# RABGGTA – Geranylgeranyl transferase type-2 subunit alpha, Macaca fascicularis [A0A2K5UCG8]

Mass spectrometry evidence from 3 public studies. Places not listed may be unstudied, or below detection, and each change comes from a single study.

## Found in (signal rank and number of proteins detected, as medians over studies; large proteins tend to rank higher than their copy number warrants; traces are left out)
spinal cord; no. 1500 of 5200 (1 study)
cerebral cortex; no. 1900 of 5300 (1 study)
liver; no. 2400 of 4300 (1 study)

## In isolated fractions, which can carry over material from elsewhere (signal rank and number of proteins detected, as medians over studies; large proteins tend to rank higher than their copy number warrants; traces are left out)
cerebral cortex, synaptosomes; no. 2100 of 7900 (1 study)